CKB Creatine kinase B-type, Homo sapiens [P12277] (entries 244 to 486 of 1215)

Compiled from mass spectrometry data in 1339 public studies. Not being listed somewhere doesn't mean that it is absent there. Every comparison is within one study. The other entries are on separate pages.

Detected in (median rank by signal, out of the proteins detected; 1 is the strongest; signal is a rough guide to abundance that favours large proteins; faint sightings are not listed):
• UT-7 cells [no. 260 of 5900 (1 study)]
• HGEK-16 gingival keratinocytes [no. 190 of 3100 (1 study)]
• cerebral arteries [no. 71 of 430 (1 study)]
• heart [no. 170 of 2400 (6 studies, 72 to 260)]
• left atrial appendage [no. 160 of 2200 (1 study)]
• osteosarcoma cells [no. 300 of 7100 (1 study)]
• H9 embryonic stem cells [no. 240 of 4600 (1 study)]
• anus [no. 180 of 2600 (1 study)]
• SK-N-SH cells (Homo sapiens with Japanese encephalitis virus) [no. 200 of 3200 (1 study)]
• stem cell-derived cerebral organoids [no. 270 of 5600 (1 study)]
• stem cell-derived cardiomyocyte aggregates [no. 230 of 4000 (1 study)]
• SK-N-SH cells (Homo sapiens with West Nile virus) [no. 210 of 3200 (1 study)]
• articular cartilage [no. 230 of 3800 (2 studies, 190 to 270)]
• iPS cells [no. 220 of 3400 (5 studies, 200 to 310)]
• 143B cells [no. 250 of 4500 (1 study)]
• VL-17A cells [no. 300 of 6100 (1 study)]
• Ewing sarcoma xenograft tumors (Homo sapiens with Mus musculus) [no. 290 of 5600 (1 study)]
• SK-N-SH cells [no. 220 of 3300 (1 study)]
• iPSC-derived myoblasts [no. 300 of 5700 (1 study)]
• right atrial appendage [no. 250 of 3900 (1 study)]
• colorectal cancer organoids [no. 320 of 6200 (3 studies, 95 to 380)]
• MAST109 cells [no. 380 of 8700 (1 study)]
• A2780 cells [no. 320 of 6100 (4 studies, 190 to 1000)]
• intracranial artery [no. 84 of 420 (1 study)]
• KG-1 cells [no. 320 of 6000 (1 study)]
• KURAMOCHI cells [no. 300 of 5100 (1 study)]
• thyroid [no. 190 of 1900 (2 studies, 120 to 260)]
• visceral adipose tissue [no. 210 of 2300 (3 studies, 44 to 510)]
• vertebral bone [no. 83 of 360 (1 study)]
• IGROV1 cells [no. 320 of 5200 (1 study)]
• HK-2 cells (Homo sapiens with Severe acute respiratory syndrome coronavirus 2) [no. 290 of 4300 (1 study)]
• midbrain organoids [no. 290 of 4400 (2 studies, 20 to 570)]
• retinal pigment epithelium [no. 380 of 7100 (1 study)]
• kidney cortex [no. 310 of 4600 (2 studies, 190 to 430)]
• liver metastasis [no. 380 of 7000 (1 study)]
• ascending colon [no. 220 of 2300 (1 study)]
• skeletal muscle [no. 210 of 2100 (16 studies, middle half 140 to 360)]
• monocyte-derived dendritic cells [no. 210 of 2100 (1 study)]
• A1847 cells [no. 300 of 4400 (1 study)]
• ileal surface epithelium [no. 150 of 1100 (1 study)]
• dental pulp stem cells [no. 310 of 4400 (1 study)]
• RD cells [no. 420 of 7700 (2 studies, 300 to 530)]
• SK-N-BE(2) cells [no. 380 of 6600 (2 studies, 79 to 690)]
• HPDE cells [no. 240 of 2500 (1 study)]
• alveolar type 2 epithelial cells [no. 240 of 2600 (1 study)]
• NT2-D1 cells [no. 330 of 4800 (1 study)]
• trigeminal ganglion [no. 230 of 2300 (1 study)]
• NBL-S cells [no. 300 of 3900 (1 study)]
• glomeruli [no. 300 of 3800 (2 studies, 250 to 350)]
• PANC-1 and stellate cell co-culture [no. 230 of 2200 (1 study)]
• articular chondrocytes [no. 420 of 7200 (1 study)]
• KCNR cells [no. 460 of 8700 (1 study)]
• A673 cells [no. 380 of 5900 (2 studies, 270 to 500)]
• SW1990 cells [no. 420 of 7000 (1 study)]
• upper respiratory tract swabs (Homo sapiens with Severe acute respiratory syndrome coronavirus 2) [no. 170 of 1200 (1 study)]
• SaOS-2 cells [no. 420 of 7000 (1 study)]
• coronary artery [no. 150 of 880 (1 study)]
• aortic valve [no. 320 of 3800 (1 study)]
• 3D bone model [no. 300 of 3300 (1 study)]
• adipocytes [no. 310 of 3700 (2 studies, 190 to 430)]
• glomerulus [no. 220 of 1800 (5 studies, 170 to 450)]
• Huh7 cells (Homo sapiens with Severe acute respiratory syndrome coronavirus 2) [no. 400 of 5900 (2 studies, 51 to 740)]
• Panc-1 cells [no. 400 of 5900 (7 studies, 180 to 980)]
• lung airway cells [no. 200 of 1500 (1 study)]
• kidney tubules [no. 370 of 5000 (1 study)]
• KBM-7 cells [no. 460 of 7500 (1 study)]
• type 2 skeletal muscle fibers [no. 240 of 1900 (1 study)]
• Mast97 cells [no. 510 of 8700 (1 study)]
• HFFF2 cells (Homo sapiens with Human betaherpesvirus 5) [no. 450 of 6800 (1 study)]
• dermis [no. 270 of 2300 (3 studies, 200 to 650)]
• bone marrow mesenchymal stromal cells [no. 390 of 4800 (2 studies, 330 to 460)]
• Huh7 cells (Homo sapiens with MERS coronavirus) [no. 470 of 6900 (1 study)]
• CaOV3 cells [no. 410 of 5000 (1 study)]
• granulosa cells [no. 360 of 4000 (4 studies, 250 to 730)]
• SK-OV-3 cells [no. 360 of 3900 (5 studies, 120 to 570)]
• meibomian gland carcinoma cells [no. 350 of 3800 (1 study)]
• ovary [no. 350 of 3600 (2 studies, 210 to 500)]
• NT2 cells [no. 460 of 6100 (2 studies, 410 to 520)]
• HT-29 cells [no. 510 of 7500 (5 studies, 140 to 690)]
• brown adipocytes [no. 340 of 3100 (1 study)]
• thyroid gland [no. 390 of 4000 (3 studies, 220 to 510)]
• lymph node perfusate [no. 240 of 1500 (1 study)]
• colon organoids [no. 460 of 5400 (2 studies, 120 to 790)]
• kidney [no. 330 of 2700 (10 studies, middle half 280 to 370)]
• endometrium [no. 400 of 4000 (1 study)]
• Huh1 cells [no. 480 of 5900 (2 studies, 420 to 540)]
• epidermal keratinocytes [no. 320 of 2500 (2 studies, 200 to 430)]
• LPS141 cells [no. 520 of 6600 (1 study)]
• tumor [no. 500 of 6200 (1 study)]
• distal colon [no. 250 of 1600 (1 study)]
• iPSC-derived skeletal muscle cells [no. 220 of 1200 (1 study)]
• lung [no. 370 of 3400 (9 studies, middle half 320 to 550)]
• paraganglioma [no. 380 of 3500 (1 study)]
• bone marrow stromal cells [no. 260 of 1600 (1 study)]
• iPSC-derived podocytes [no. 390 of 3400 (1 study)]
• nucleus pulposus [no. 190 of 830 (1 study)]
• LM3 cells [no. 490 of 5300 (1 study)]
• intestinal epithelial cell monolayers [no. 510 of 5500 (1 study)]
• inner annulus fibrosus [no. 220 of 970 (1 study)]
• WI-38 cells [no. 350 of 2500 (1 study)]
• honeycomb cyst airway [no. 410 of 3500 (1 study)]
• epidermis [no. 340 of 2400 (2 studies, 58 to 630)]
• 1411H cells [no. 320 of 2100 (1 study)]
• olfactory mucosa [no. 410 of 3300 (1 study)]
• skin [no. 320 of 2000 (15 studies, middle half 210 to 450)]
• intestine [no. 350 of 2400 (2 studies, 170 to 520)]
• SiHa cells [no. 270 of 1400 (1 study)]
• epidermis of skin equivalent [no. 430 of 3700 (1 study)]
• embryonic stem cells [no. 610 of 7100 (6 studies, 170 to 1500)]
• NP/inner annulus fibrosus [no. 230 of 990 (1 study)]
• U251 cells [no. 550 of 5400 (3 studies, 280 to 580)]
• infrarenal aorta [no. 360 of 2300 (1 study)]
• astrocytes (Homo sapiens with Severe acute respiratory syndrome coronavirus 2) [no. 570 of 5600 (1 study)]
• mammary gland [no. 250 of 950 (1 study)]
• cardiac microtissue [no. 460 of 3300 (1 study)]
• dental pulp [no. 240 of 870 (1 study)]
• MD55A3 cells [no. 710 of 7700 (1 study)]
• bone marrow stromal stem cells [no. 490 of 3700 (1 study)]
• craniopharyngioma [no. 490 of 3600 (1 study)]
• epithelium overlying fibroblastic foci [no. 410 of 2500 (1 study)]
• D283 Med cells [no. 790 of 9600 (1 study)]
• bronchial epithelial cells (Homo sapiens with Severe acute respiratory syndrome coronavirus 2) [no. 600 of 5400 (1 study)]
• outer annulus fibrosus [no. 320 of 1500 (1 study)]
• ovarian tumor [no. 700 of 7300 (3 studies, 510 to 870)]
• bronchial epithelial cells (Homo sapiens with Severe acute respiratory syndrome-related coronavirus) [no. 610 of 5400 (1 study)]
• kidney perfusate [no. 150 of 310 (1 study)]
• transplanted colon organoids [no. 570 of 4700 (1 study)]
• GP2d cells [no. 660 of 6200 (1 study)]
• astrocytes (Homo sapiens with Human immunodeficiency virus 1 with Severe acute respiratory syndrome coronavirus 2) [no. 630 of 5600 (1 study)]
• kidney organoids [no. 530 of 3800 (2 studies, 81 to 980)]
• H1688 cells [no. 400 of 2200 (1 study)]
• muscle-tendon tissue [no. 470 of 3000 (1 study)]
• glioblastoma primary cells [no. 480 of 3200 (1 study)]
• meningioma [no. 350 of 1600 (2 studies, 320 to 370)]
• NLF cells [no. 520 of 3600 (1 study)]
• SK-N-SH cells (Homo sapiens with Severe acute respiratory syndrome coronavirus 2) [no. 590 of 4600 (1 study)]
• cartilage chondrocytes [no. 480 of 3100 (1 study)]
• pancreatic islets [no. 590 of 4700 (3 studies, 380 to 1000)]
• pheochromocytoma cells [no. 530 of 3600 (1 study)]
• HepG2 cells [no. 710 of 6400 (18 studies, middle half 560 to 1200)]
• Ishikawa cells [no. 650 of 5400 (2 studies, 160 to 1100)]
• urothelial tumor cells [no. 550 of 3700 (1 study)]
• skin dermal-epidermal junction [no. 270 of 920 (1 study)]
• myotubes [no. 460 of 2500 (3 studies, 160 to 570)]
• MRC-5 cells (Homo sapiens with Simian adenovirus Y25 with Severe acute respiratory syndrome coronavirus 2) [no. 700 of 5900 (1 study)]
• sonicate fluid [no. 400 of 1900 (2 studies)]
• MNT-1 cells [no. 710 of 5800 (2 studies, 590 to 830)]
• HD-MB03 cells [no. 620 of 4300 (2 studies, 610 to 630)]
• prostate cancer cells [no. 630 of 4500 (4 studies, 28 to 1300)]
• cervical squamous cell carcinoma cells [no. 750 of 6300 (1 study)]
• skeletal muscle fibers [no. 440 of 2200 (7 studies, 140 to 960)]
• vitreous humor [no. 220 of 550 (2 studies, 120 to 330)]
• fibroblastic foci [no. 500 of 2700 (1 study)]
• NCI-H1650 cells [no. 550 of 3300 (1 study)]
• proximal colon [no. 380 of 1600 (1 study)]
• bronchial epithelial cells [no. 740 of 5500 (1 study)]
• dermal interstitial fluid [no. 360 of 1300 (1 study)]
• skin-derived mast cells [no. 640 of 4100 (1 study)]
• testis [no. 630 of 3900 (2 studies, 600 to 650)]
• anterior lens capsule [no. 750 of 5500 (1 study)]
• thoracic aorta [no. 840 of 6800 (1 study)]
• OECM-1 cells [no. 830 of 6700 (1 study)]
• cardiac fibroblasts [no. 580 of 3200 (2 studies, 330 to 820)]
• kidney tubular epithelial cells [no. 990 of 9200 (1 study)]
• SQ20B cells [no. 590 of 3200 (1 study)]
• IMR-90 cells [no. 900 of 7500 (1 study)]
• uterine fluid [no. 510 of 2400 (1 study)]
• SW480 cells [no. 860 of 6700 (8 studies, middle half 670 to 1200)]
• ileum [no. 630 of 3500 (1 study)]
• breast [no. 500 of 2300 (6 studies, 270 to 910)]
• tubulointerstitium [no. 380 of 1300 (1 study)]
• JJN-3 cells [no. 980 of 8400 (1 study)]
• esophagus [no. 620 of 3400 (5 studies, 93 to 1600)]
• RH36 cells [no. 700 of 4300 (1 study)]
• mural thrombus [no. 450 of 1700 (1 study)]
• alveoli [no. 400 of 1400 (1 study)]
• bronchoalveolar lavage fluid [no. 400 of 1400 (4 studies, 120 to 1500)]
• gastric cancer cell lines [no. 940 of 7500 (1 study)]
• follicular fluid [no. 340 of 980 (1 study)]
• DAOY cells [no. 850 of 5900 (2 studies, 800 to 900)]
• lymph [no. 180 of 250 (1 study)]
• sural nerve [no. 340 of 920 (1 study)]
• patient-derived tumoroids [no. 910 of 6600 (1 study)]
• skull [no. 720 of 4200 (2 studies, 690 to 760)]
• cancer-associated fibroblasts [no. 900 of 6400 (1 study)]
• lung alveoli [no. 480 of 1700 (1 study)]
• mature scar [no. 440 of 1400 (1 study)]
• tumor interstitial fluid [no. 440 of 1400 (2 studies, 320 to 550)]
• duodenum [no. 430 of 1300 (2 studies, 380 to 480)]
• lung tumor [no. 820 of 4700 (5 studies, 640 to 1500)]
• peripheral nerve [no. 250 of 450 (1 study)]
• cultured cancer cells [no. 1100 of 8300 (1 study)]
• urothelial tumoroids [no. 750 of 3800 (1 study)]
• BEAS-2B cells [no. 870 of 5100 (2 studies, 300 to 1400)]
• skin fibroblasts [no. 780 of 4100 (9 studies, middle half 630 to 1400)]
• JSQ-3 cells [no. 700 of 3300 (1 study)]
• SKM-1 cells [no. 950 of 6000 (1 study)]
• MDA-MB-468 cells [no. 970 of 6200 (4 studies, 700 to 1700)]
• skeletal muscle myotubes [no. 720 of 3400 (2 studies, 710 to 740)]
• iPSC-derived endothelial cells [no. 1000 of 6700 (1 study)]
• DKFZ-BT66 cells [no. 940 of 5700 (1 study)]
• imBMEP-A cells [no. 740 of 3500 (1 study)]
• SNU-475 cells [no. 400 of 1000 (1 study)]
• skull bone marrow [no. 830 of 4300 (1 study)]
• jejunal mucosa [no. 1000 of 6400 (1 study)]
• C-28/I2 cells [no. 790 of 3800 (1 study)]
• luminal progenitor cells [no. 980 of 5800 (1 study)]
• stratum corneum [no. 760 of 3500 (1 study)]
• subcutaneous adipose tissue [no. 710 of 3100 (4 studies, 55 to 800)]
• dermal fibroblasts [no. 940 of 5300 (10 studies, middle half 570 to 1500)]
• outer foreskin [no. 320 of 600 (1 study)]
• melanoma [no. 1000 of 6100 (2 studies, 820 to 1200)]
• SK-MEL-239 cells [no. 900 of 4700 (1 study)]
• iPSC-derived retinal pigment epithelium [no. 1100 of 7600 (1 study)]
• skin tumor [no. 790 of 3500 (2 studies, 370 to 1200)]
• HSMM-C3 cells [no. 880 of 4100 (1 study)]
• OMM2.3 cells [no. 790 of 3300 (1 study)]
• LN-18 cells [no. 660 of 2300 (1 study)]
• ovarian carcinoma [no. 920 of 4400 (1 study)]
• sweat [no. 420 of 920 (2 studies, 410 to 430)]
• Hs 766T cells [no. 740 of 2700 (1 study)]
• aortic smooth muscle cells [no. 1000 of 5300 (1 study)]
• pancreatic stroma [no. 1100 of 5300 (1 study)]
• H460 cells [no. 1000 of 4800 (2 studies, 340 to 1700)]
• gingiva [no. 550 of 1400 (1 study)]
• iPSC-derived cardioids [no. 990 of 4600 (1 study)]
• menstrual blood-derived mesenchymal stem cells [no. 530 of 1300 (1 study)]
• 92-1 cells [no. 800 of 2900 (1 study)]
• head and neck squamous cell carcinoma tumor [no. 1400 of 9200 (1 study)]
• Burkitt lymphoma tumor [no. 1000 of 4900 (1 study)]
• skin organoid epidermis [no. 1300 of 7100 (1 study)]
• astrocytes [no. 980 of 4000 (3 studies, 230 to 1100)]
• melanoma tumor [no. 820 of 2700 (1 study)]
• amniotic fluid cells [no. 660 of 1800 (3 studies, 570 to 720)]
• pancreatic stellate cells [no. 810 of 2600 (2 studies, 700 to 920)]
• vestibular schwannoma [no. 370 of 530 (1 study)]
• exocrine pancreas [no. 1200 of 5800 (2 studies, 1100 to 1400)]
• endometrial organoids [no. 520 of 1100 (1 study)]
• OPM-2 cells [no. 1500 of 8100 (1 study)]
• inner foreskin [no. 400 of 580 (1 study)]
• C-33 A cells [no. 610 of 1400 (1 study)]
• fibroblasts [no. 1100 of 4700 (5 studies, 320 to 5100)]
• thrombus [no. 800 of 2300 (1 study)]